**Mus musculus Dnajc1 DnaJ homolog subfamily C member 1**

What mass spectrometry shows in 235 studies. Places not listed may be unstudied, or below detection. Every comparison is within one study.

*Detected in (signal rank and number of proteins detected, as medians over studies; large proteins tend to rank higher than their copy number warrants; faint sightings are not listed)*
- blood myeloid cells: rank 450 of 6000 (1 study)
- spinal cord macrophages: rank 670 of 8400 (1 study)
- pancreas: rank 970 of 7000 (3 studies, 900 to 1600)
- Paneth cells (Mus musculus with Salmonella enterica): rank 810 of 4600 (1 study)
- Paneth cells: rank 920 of 4600 (1 study)
- Th17 cells: rank 1100 of 6000 (1 study)
- colon epithelium (Mus musculus with Citrobacter rodentium): rank 1200 of 6300 (1 study)
- lacrimal gland: rank 640 of 1500 (1 study)
- submandibular gland: rank 1100 of 3900 (1 study)
- hepatoma cells: rank 1800 of 8600 (1 study)
- fibroblasts: rank 1700 of 7900 (1 study)
- sublingual gland: rank 1200 of 3900 (1 study)
- skin fibroblasts: rank 1500 of 5400 (1 study)
- B cells: rank 1900 of 7500 (1 study)
- cardiac endothelial cells: rank 1000 of 2100 (1 study)
- alveolar type 2 cells: rank 1400 of 3700 (1 study)
- Hepa 1-6 cells: rank 2000 of 7800 (1 study)
- gastric epithelial cells: rank 1600 of 4400 (1 study)
- podocytes: rank 2200 of 7400 (1 study)
- γδT17 cells: rank 2100 of 6100 (1 study)
- mast cells: rank 2200 of 6600 (1 study)
- natural killer cells: rank 1800 of 4600 (2 studies, 1800 to 1900)
- lung fibroblasts: rank 2300 of 7100 (1 study)
- MIN6 cells: rank 2600 of 8300 (1 study)
- glomeruli: rank 2800 of 9700 (1 study)
- B16 cells: rank 2200 of 5600 (1 study)
- Th2 cells: rank 2500 of 7200 (2 studies, 800 to 4100)
- intestinal crypts: rank 1800 of 3800 (2 studies, 1600 to 2100)
- intestinal epithelial cells: rank 2600 of 7300 (1 study)
- C2C12 cells: rank 2400 of 6100 (2 studies, 1900 to 2900)
- intestine: rank 2700 of 7600 (3 studies, 2500 to 2800)
- tenocytes: rank 2500 of 6200 (1 study)
- microglia: rank 2500 of 6300 (7 studies, 450 to 3500)
- lymph node T cells: rank 2700 of 7000 (1 study)
- pancreatic islets: rank 2800 of 7200 (4 studies, 1400 to 3300)
- primary hepatocytes: rank 2300 of 4900 (2 studies, 2000 to 2700)
- NIH-3T3 cells: rank 2700 of 6800 (3 studies, 1800 to 2700)
- small intestine epithelium: rank 2300 of 4900 (1 study)
- large intestine: rank 2800 of 7300 (1 study)
- CD8+ T cells: rank 2800 of 6600 (11 studies, middle half 2400 to 3200)
- gonadal adipose tissue: rank 2700 of 6400 (1 study)
- peritoneal mast cells: rank 2400 of 4700 (1 study)
- gonadal white adipocytes: rank 3000 of 7600 (1 study)
- liver: rank 2600 of 5700 (49 studies, middle half 2300 to 3000)
- lung adenocarcinoma cells: rank 2700 of 5500 (1 study)
- stomach: rank 3100 of 7700 (3 studies, 2300 to 3200)
- T cells: rank 2700 of 5700 (2 studies, 2400 to 3100)
- peritoneal macrophages: rank 3000 of 6800 (1 study)
- muscle stem cells: rank 3000 of 6900 (1 study)
- visceral adipose tissue: rank 2900 of 6300 (2 studies, 1700 to 4100)
- MEF cells: rank 2600 of 5100 (1 study)
- ML-1 cells: rank 3100 of 7000 (1 study)
- cultured microglia: rank 3100 of 7000 (1 study)
- aorta: rank 2600 of 4800 (1 study)
- paw skin: rank 3200 of 6900 (2 studies, 2800 to 3500)
- hepatocytes: rank 3200 of 7100 (2 studies, 3100 to 3300)
- Neuro-2a cells: rank 3200 of 7200 (2 studies, 2900 to 3600)
- diaphragm: rank 3000 of 6100 (1 study)
- brain endothelial cells: rank 3300 of 7200 (1 study)
- colon epithelial cells: rank 3200 of 6800 (3 studies, 3000 to 3400)
- peritoneal exudate cells: rank 2700 of 4700 (1 study)
- RAW264.7 cells: rank 2600 of 4500 (2 studies, 1300 to 3900)
- skeletal muscle: rank 3200 of 6500 (3 studies, 2500 to 3600)
- cytotoxic T cells: rank 3200 of 6700 (4 studies, 2700 to 3400)
- bEnd.3 cells: rank 2900 of 5300 (2 studies)
- bone marrow-derived macrophages: rank 3200 of 6300 (6 studies, 2400 to 4200)
- liver-recruited macrophages: rank 2700 of 4600 (1 study)
- CD4+ T cells: rank 3400 of 7200 (4 studies, 2500 to 5100)
- activated CD4+ T cells: rank 2700 of 4600 (2 studies, 2400 to 3100)
- colon: rank 3700 of 8200 (4 studies, 2200 to 4900)
- pericytes: rank 2900 of 5000 (1 study)
- liver sinusoidal endothelial cells: rank 3300 of 6500 (1 study)
- embryonic fibroblasts: rank 3400 of 6500 (17 studies, middle half 2600 to 3800)
- cardiac outflow tract: rank 3300 of 6200 (1 study)
- primary myoblasts: rank 2800 of 4100 (1 study)
- ovary: rank 3900 of 7900 (1 study)
- heart: rank 3100 of 4900 (5 studies, 2200 to 4500)
- heart left ventricle: rank 3200 of 5100 (2 studies)
- spleen: rank 4000 of 7800 (8 studies, middle half 3400 to 4500)
- lung: rank 3800 of 6800 (10 studies, middle half 2700 to 3900)
- kidney: rank 3800 of 6700 (8 studies, middle half 3300 to 3900)
- subcutaneous white adipose tissue: rank 3600 of 6100 (3 studies, 3100 to 3900)
- thoracic aorta: rank 4100 of 7900 (1 study)
- subcutaneous adipose tissue: rank 4300 of 8700 (1 study)
- lung tumor: rank 3400 of 5500 (1 study)
- B16-F10 cells: rank 4000 of 7400 (1 study)
- AML cells: rank 3500 of 5600 (1 study)
- splenic red pulp macrophages: rank 3700 of 6400 (1 study)
- J774A.1 cells: rank 3600 of 5900 (1 study)
- LLC cells: rank 3500 of 5500 (1 study)
- adipose tissue: rank 3800 of 6500 (1 study)
- femur: rank 3700 of 6200 (1 study)
- cortical astrocytes: rank 3800 of 6500 (1 study)
- cancer-associated fibroblasts: rank 3500 of 5500 (1 study)
- neural stem cells: rank 3900 of 6500 (2 studies, 2800 to 5000)
- kidney glomerulus: rank 4600 of 8800 (1 study)
- forearm bone: rank 3900 of 6400 (1 study)
- spermatogonia: rank 3800 of 5900 (2 studies, 3000 to 4600)
- embryonic stem cells: rank 4000 of 6600 (2 studies, 3600 to 4400)
- sciatic nerve: rank 4200 of 7100 (2 studies, 4000 to 4300)
- mini-oocytes: rank 3900 of 6000 (1 study)
- forebrain: rank 4400 of 7600 (1 study)
- ileum: rank 3900 of 6100 (1 study)
- glomerulus: rank 4300 of 7400 (2 studies, 4100 to 4600)
- cortex: rank 4100 of 6700 (1 study)
- mammary xenograft tumor (Homo sapiens with Mus musculus): rank 4600 of 8300 (1 study)
- pancreatic cancer cells: rank 4400 of 7100 (1 study)
- blood progenitor cells: rank 4800 of 8300 (1 study)
- BV-2 cells: rank 4400 of 7100 (2 studies, 4200 to 4600)
- hippocampus: rank 4300 of 6800 (1 study)
- pelvis: rank 4200 of 6100 (1 study)
- spinal cord stem cell cultures: rank 4700 of 7700 (1 study)
- brown adipose tissue: rank 4500 of 7000 (2 studies, 4200 to 4800)
- immortalized bone marrow-derived macrophages: rank 4300 of 6300 (1 study)
- embryo head: rank 4700 of 7400 (1 study)
- MutuDC cells: rank 4400 of 6400 (1 study)
- N9 microglia: rank 4400 of 6300 (1 study)
- dorsal root ganglion: rank 4900 of 7600 (2 studies, 3600 to 6200)
- bone marrow: rank 5000 of 7600 (2 studies, 3900 to 6000)
- brain: rank 5900 of 11000 (1 study)
- spermatocytes: rank 4800 of 7000 (1 study)
- activated B cells: rank 5100 of 7800 (2 studies, 4600 to 5600)
- anterior presomitic mesoderm: rank 5000 of 7500 (1 study)
- IMG microglial cells: rank 5300 of 8100 (1 study)
- somites: rank 5400 of 7800 (1 study)

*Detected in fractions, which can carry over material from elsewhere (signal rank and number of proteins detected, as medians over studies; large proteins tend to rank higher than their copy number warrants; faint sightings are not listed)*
- embryonic stem cells, nuclear extract: rank 900 of 3800 (1 study)
- bone marrow, membranes: rank 2300 of 8900 (1 study)

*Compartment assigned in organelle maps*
- endoplasmic reticulum and golgi apparatus: E14TG2a cells

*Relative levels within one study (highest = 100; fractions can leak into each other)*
- cultured microglia 100, microglia 76, BV-2 cells 33
- liver 100, kidney 62, brain 25
- liver 100, stomach 82, kidney 79, lung 74, down to brain 23
- paw skin 100, sciatic nerve 35, dorsal root ganglion 32, dorsal spinal cord 13
- fractions of neural stem cells: nucleus 100, whole 38, cytosol 12

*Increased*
- activated vs naive [primary B cells from mouse lymph nodes]: 2.6-fold (n=3)
- LPS and IL-4 (24 h) vs naive [CD19+ B cells sorted from lymph nodes of adult C57BL/6 mice]: 1.7-fold (n=3)
- anti-CD40 + IL-4 (40 h) vs naive [B cells purified from lymph nodes of adult C57BL/6 mice]: 2-fold (n=3)
- anti-IgM (40 h) vs naive [B cells purified from lymph nodes of adult C57BL/6 mice]: 2.9-fold (n=3)
- anti-IgM + anti-CD40 (40 h) vs naive [B cells purified from lymph nodes of adult C57BL/6 mice]: 2.5-fold (n=3)
- anti-IgM + anti-CD40 + IL-4 (40 h) vs naive [B cells purified from lymph nodes of adult C57BL/6 mice]: 2.7-fold (n=3)
- anti-IgM + IL-4 (40 h) vs naive [B cells purified from lymph nodes of adult C57BL/6 mice]: 2.3-fold (n=3)
- CD3/CD28 activation for 24 h vs non-stimulated, empty vector [primary CD4+ T cells from mice transduced with an empty vector]: 1.6-fold (n=4)
- CD3/CD28 activation for 48 h vs non-stimulated, empty vector [primary CD4+ T cells from mice transduced with an empty vector]: 2-fold (n=4)
- wild-type C. rodentium-attached cells (6 dpi) vs uninfected [EpCAM+ colonic epithelial cells sorted from distal colon of C57BL/6 mice]: 1.6-fold (n=3)
- CRM12 C. rodentium-attached cells (6 dpi) vs uninfected [EpCAM+ colonic epithelial cells sorted from distal colon of C57BL/6 mice]: 1.6-fold (n=3)
- CYLD-deficient vs wild-type, day 3 of reprogramming [mouse embryonic fibroblasts and early iPSC colonies during reprogramming with Yamanaka factors]: 1.6-fold (n=3)
- CYLD-deficient vs wild-type, day 4 of reprogramming [mouse embryonic fibroblasts and early iPSC colonies during reprogramming with Yamanaka factors]: 1.5-fold (n=3)
- wild-type Citrobacter rodentium infection vs uninfected [intestinal epithelial cells isolated from the colon of mice]: 1.3-fold (n=2)
- Neisseria OMVs (50 µg/mL, 24 h) vs PBS [mouse macrophages in culture]: 2.3-fold (n=3)
- LPS (100 ng/ml, 24 h) vs untrained [macrophages differentiated in culture from mouse Hoxb8 progenitors with M-CSF]: 1.7-fold (n=4)
- poly(I:C) (10 µg/ml, 24 h) vs untrained [macrophages differentiated in culture from mouse Hoxb8 progenitors with M-CSF]: 1.8-fold (n=4)
- NHWD870 (4 mg/kg, 3 weeks) vs untreated [testis of six-week-old male C57 mice]: 1.5-fold (n=3)

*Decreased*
- heterozygous Chchd10 mutant knock-in vs wild type [heart tissue of mice]: 1.4-fold (n=4)
- Ndufs4 knockout vs non-targeting control [allograft tumors of mouse melanoma cells grown in C57BL/6 mice]: 1.4-fold (n=4)
- 24 h 2D culture of primary hepatocytes vs whole liver [primary hepatocytes isolated from liver of adult male C57BL/6NTac mice and 2D-cultured vs liver of adult male C57BL/6NTac mice]: 1.7-fold (n=8)

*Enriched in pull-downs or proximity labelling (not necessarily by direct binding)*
- anti-14-3-3θ pull-down vs rabbit IgG pull-down in Cre control mice [anti-14-3-3θ pull-downs from cortex of 3-month-old mice vs rabbit IgG control pull-downs from cortex of 3-month-old mice]: 7.5-fold (n=12)

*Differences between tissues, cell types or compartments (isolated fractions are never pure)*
- MoVes vs large EVs [extracellular vesicles from mouse 4T1 breast cancer cells]: 6.4-fold higher (n=3)
- kidney vs brain [Mus musculus]: 2.5-fold higher (n=2)
- kidney vs liver, ZT4 [Mus musculus nuclear extract]: 1.6-fold lower (n=3)
- kidney vs liver, ZT7 [Mus musculus nuclear extract]: 2.5-fold lower (n=3)
- kidney vs liver, ZT10 [Mus musculus nuclear extract]: 1.8-fold lower (n=3)
- liver vs brain [Mus musculus]: 4.9-fold higher (n=2)
- liver vs brain [Mus musculus]: 4-fold higher (n=2)
- lung vs liver, ZT7 [Mus musculus nuclear extract]: 2-fold lower (n=3)
- nucleus vs whole cell input [mouse neural stem cells]: 2.5-fold higher (n=4)
- nucleus vs cytosol [mouse neural stem cells]: 8-fold higher (n=4)

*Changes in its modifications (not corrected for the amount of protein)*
- S361 phosphorylation (Q61712): human ULK1 re-expression vs vector control, both starved in HBSS [ULK1/ULK2 double knockout mouse embryonic fibroblasts]: 24-fold higher (n=5)
- S472 phosphorylation (Q61712): 32 °C vs 37 °C, both in 350 mOsm/l medium [quiescent primary lung fibroblasts from mice, grown to confluence in culture]: 1.5-fold higher (n=2)
- S477 phosphorylation (Q61712): 32 °C vs 37 °C, both in 350 mOsm/l medium [quiescent primary lung fibroblasts from mice, grown to confluence in culture]: 1.4-fold higher (n=2)
- S478 phosphorylation (Q61712): 32 °C vs 37 °C, both in 350 mOsm/l medium [quiescent primary lung fibroblasts from mice, grown to confluence in culture]: 1.4-fold higher (n=2)